# Mus musculus Cdca3, Cell division cycle-associated protein 3

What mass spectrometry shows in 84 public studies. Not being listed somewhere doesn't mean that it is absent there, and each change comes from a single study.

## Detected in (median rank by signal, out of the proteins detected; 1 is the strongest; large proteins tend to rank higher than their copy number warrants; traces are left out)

immortalized bone marrow-derived macrophages: rank 1700 of 5100 (1 study)
Pfa1 cells: rank 1600 of 4100 (1 study)
pre-B cells: rank 1900 of 3100 (1 study)
pelvis: rank 2700 of 6100 (1 study)
bone marrow inflammatory monocytes: rank 2900 of 6700 (1 study)
femur: rank 2900 of 6200 (1 study)
Hepa 1-6 cells: rank 2400 of 4500 (1 study)
embryo: rank 2800 of 5700 (1 study)
head: rank 3000 of 5800 (1 study)
BV-2 cells: rank 3100 of 6200 (3 studies, 2100 to 5000)
CD4+ T cells: rank 3300 of 6900 (2 studies, 2500 to 4200)
CGR8 cells: rank 3100 of 6000 (1 study)
embryonic stem cells: rank 2900 of 5100 (14 studies, middle half 2200 to 3400)
blastocyst: rank 2700 of 4200 (1 study)
pluripotent stem cells: rank 3500 of 7000 (1 study)
E0771 cells: rank 3300 of 6000 (1 study)
neural progenitor cells: rank 3400 of 6300 (1 study)
MutuDC cells: rank 3500 of 6400 (1 study)
lymph node T cells: rank 3700 of 7000 (1 study)
bone marrow-derived macrophages: rank 3700 of 7100 (2 studies, 3500 to 3900)
T cells: rank 3900 of 7400 (1 study)
blood progenitor cells: rank 4300 of 8300 (1 study)
round spermatids: rank 4000 of 7000 (1 study)
pancreatic cancer organoids: rank 3400 of 5100 (1 study)
embryonic fibroblasts: rank 4000 of 6900 (5 studies, 770 to 5300)
spleen: rank 4400 of 8600 (3 studies, 860 to 5800)
late 2-cell embryo: rank 3600 of 5200 (2 studies, 3600 to 3700)
mIMCD3 cells: rank 3800 of 5500 (1 study)
B16-F10 cells: rank 4500 of 7400 (1 study)
posterior presomitic mesoderm: rank 4500 of 7400 (1 study)
Th2 cells: rank 4400 of 7100 (1 study)
somites: rank 4600 of 7500 (1 study)
cytotoxic T cells: rank 4400 of 6700 (4 studies, 3500 to 4700)
mast cells: rank 4400 of 6600 (1 study)
anterior presomitic mesoderm: rank 4800 of 7500 (1 study)
spermatocytes: rank 4600 of 7000 (1 study)
hepatoma cells: rank 5200 of 8600 (1 study)
ML-1 cells: rank 4700 of 7000 (1 study)
CD8+ T cells: rank 5000 of 7800 (2 studies)
spermatogonia: rank 4900 of 7300 (1 study)
spinal cord stem cell cultures: rank 5200 of 7700 (1 study)
B cells: rank 5200 of 7500 (1 study)

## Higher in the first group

B cells purified from lymph nodes of adult C57BL/6 mice | anti-CD40 + IL-4 (40 h) vs naive | quantified only in CD40 + IL-4 (n=3)
B cells purified from lymph nodes of adult C57BL/6 mice | anti-IgM (40 h) vs naive | quantified only in IgM (n=3)
B cells purified from lymph nodes of adult C57BL/6 mice | anti-IgM + anti-CD40 (40 h) vs naive | quantified only in IgM + CD40 (n=3)
B cells purified from lymph nodes of adult C57BL/6 mice | anti-IgM + anti-CD40 + IL-4 (40 h) vs naive | quantified only in IgM + CD40 + IL-4 (n=3)
B cells purified from lymph nodes of adult C57BL/6 mice | anti-IgM + IL-4 (40 h) vs naive | quantified only in IgM + IL-4 (n=3)
blastocysts from C57BL/6J female x PWK/PhJ male mice, cultured in vitro from 8-cell embryos vs full-grown oocytes of C57BL/6J female mice | blastocyst vs full-grown oocyte | quantified only in Blastocyst (n=2)
brain of C57BL/6J mice | 4 weeks vs 1 week of age | 1.7× (n=9)
activated OT-1 CD8 T cells expanded in culture from mouse lymph nodes, fixed and sorted by cell cycle phase | S phase vs late G1 phase | 2.6× (n=3)
activated OT-1 CD8 T cells expanded in culture from mouse lymph nodes, fixed and sorted by cell cycle phase | G2 and M phase vs late G1 phase | 3.5× (n=3)
CD8+ T cells from wild-type mice | CD3/CD28 stimulation for 48 h vs not stimulated, Foxk1 knockout | quantified only in KO 48 h (n=4)
in vitro activated cytotoxic T lymphocytes from mouse, maintained in IL-2 | Usp30 knockout vs wild type, IL-2 maintained | 1.5× (n=4)
immortalized mouse embryonic fibroblasts | Clpp knockout vs control, both with non-targeting siRNA | 1.6× (n=3)
mouse iKras pancreatic ductal adenocarcinoma cells | Kras G12D induction (doxycycline 24 h) vs uninduced | 3× (n=2)
mouse embryonic fibroblast (MEF) cells | osmotic stress (sucrose 450 mosm/L, 24 h) vs control medium, both Bpgm knockdown | 1.8× (n=5)
mouse oocytes and preimplantation embryos | morula vs 8-cell embryo | 2.7× (n=3)

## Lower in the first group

mouse oocytes and preimplantation embryos | 8-cell embryo vs 4-cell embryo | 3.1× (n=3)
splenic CD23+ B cells from mice, purified and stimulated in vitro | TLR9 ligand added vs none, in wild-type B cells stimulated with anti-IgM and anti-CD40 | 2.4× (n=4)
splenic CD23+ B cells from mice, purified and stimulated in vitro | TLR9 ligand added vs none, in Rock1 knockout B cells stimulated with anti-IgM and anti-CD40 | 2.6× (n=4)
subcellular fractions of mouse Ba/F3 cells expressing FLT3-ITD in the juxtamembrane domain | midostaurin (100 nM, 24 h) vs untreated | 2.6× (n=3)
single pre-implantation mouse embryos | mTOR inhibitor (5 days) vs normal E4.5 | quantified only in E4.5 normal (n=4)
membrane fraction of bone marrow cells from INR leukemic mice cultured ex vivo | methyl beta-cyclodextrin (6 h) vs vehicle | 1.8× (n=3)
primary CD4+ T cells from mice transduced with an empty vector | CD3/CD28 activation for 24 h vs non-stimulated, empty vector | 1.6× (n=4)
primary CD4+ T cells from mice transduced with an empty vector | CD3/CD28 activation for 48 h vs non-stimulated, empty vector | 2× (n=4)
CD8+ T cells from wild-type mice | Foxk1 knockout vs wild type, CD3/CD28 stimulation for 24 h | 1.5× (n=4)
mouse embryonic stem cells (E14TG2a) differentiated towards epiblast-like cells | 72 h of epiblast-like cell induction vs untreated | 2.1× (n=4)
mouse E14Tg2a embryonic stem cells | serum/LIF steady state vs 2iL ground state | 1.7× (n=3)
female 1.8 XX mouse embryonic stem cells | XO vs XX wild type | 1.7× (n=6)
mouse EPP2 pancreatic cancer cells with doxycycline-induced Cas9 | Elp3 knockout vs control, both DMSO | 1.5× (n=5)
mouse EPP2 pancreatic cancer cells with doxycycline-induced Cas9 | 50 nM rapamycin (40 h) vs DMSO in control cells | 1.6× (n=5)
mouse EPP2 pancreatic cancer cells with doxycycline-induced Cas9 | Ctu1 knockout vs control, both with 50 nM rapamycin | 1.8× (n=5)
mouse EPP2 pancreatic cancer cells with doxycycline-induced Cas9 | Elp3 knockout vs control, both with 50 nM rapamycin | 1.9× (n=5); this study has 2 more such comparisons
mouse embryonic stem cell-derived gastruloids | 96 h vs 0 h | 1.7× (n=3)
mouse embryonic stem cell-derived gastruloids | 72 h vs 0 h | 3× (n=3)
mouse embryonic stem cell-derived gastruloids | 120 h vs 0 h | 1.9× (n=3)
J774.2 mouse macrophage cells | Mycobacterium tuberculosis infection (MOI 5, 24 h) vs uninfected | 2.5× (n=3)
liver of adult male CD2F1 mice | C26 tumour-bearing cachexia vs PBS control, both vehicle-treated | 2.4× (n=4)
cultured primary mouse mast cells | IgE, IL-4 and IL-33 vs untreated | 1.8× (n=4)
MutuDC dendritic cell line from mouse | CpG vs mock | 3.6× (n=3)
sorted male germ cells from mouse testis | round spermatids vs late diplotene spermatocytes | 3.1× (n=3)
spleen of C57BL/6J mice | 4 weeks vs 1 week of age | 1.7× (n=10)
spleen of C57BL/6J mice | 8 weeks vs 4 weeks of age | quantified only in 4 weeks (n=10)
in vitro polarised CD4+ T cells from spleen and lymph nodes of mice | pathogenic Th2 (TSLP + anti-GITR) vs classical Th2 polarisation, in HDAC1 knockout cells | 1.7× (n=4)
in vitro-expanded IL-17-producing γδ T cells from mouse lymph nodes | IL-1β and IL-23 (psoriatic) vs IL-7 alone (homeostatic) | 1.8× (n=12)

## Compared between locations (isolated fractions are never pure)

Mus musculus T-cell blasts | TIS vs parental cell lysate | 3.4× higher (n=3)
Mus musculus T-cell blasts | exosomes vs parental cell lysate | 4.8× higher (n=3)
Mus musculus T-cell blasts | TIS vs parental cell lysate | 7× higher (n=3)

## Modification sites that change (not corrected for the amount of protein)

S197 and/or S207 phosphorylation (Q99M54): mouse Ba/F3 pro-B cells expressing JAK2 | JAK2 V617F vs wild-type JAK2, both untreated | quantified only in V617F untreated (n=4)
S207 phosphorylation (Q99M54): mouse embryonic stem cells grown in SILAC medium | etoposide (0.5 µM, 4 h) vs untreated | 3.9× lower (n=2)
S67 phosphorylation (Q99M54): mouse Ba/F3 pro-B cells expressing JAK2 V617F | Ybx1 shRNA knockdown vs non-targeting shRNA | 1.6× lower (n=4)
S67 phosphorylation (Q99M54): mouse Ba/F3 cells expressing FLT3-ITD with the insertion in the juxtamembrane domain | quizartinib (24 h) vs untreated | 3.4× lower (n=4)
T176 phosphorylation (Q99M54): mouse Ba/F3 pro-B cells expressing JAK2 | ruxolitinib and EPO vs EPO alone, wild-type JAK2 | 2.1× higher (n=4)
T176 phosphorylation (Q99M54): mouse embryonic stem cells (E14TG2a) differentiated towards epiblast-like cells | 72 h of epiblast-like cell induction vs untreated | 3.3× lower (n=4)
T37 phosphorylation (Q99M54): Erk1-knockout, Erk2-null mouse embryonic stem cells expressing analogue-sensitive Erk2 Q103A and inducible cRAF-ErT2 | 4OHT induction of cRAF-ErT2 (2 h) vs non-induced, both with DMSO | 1.4× higher (n=3)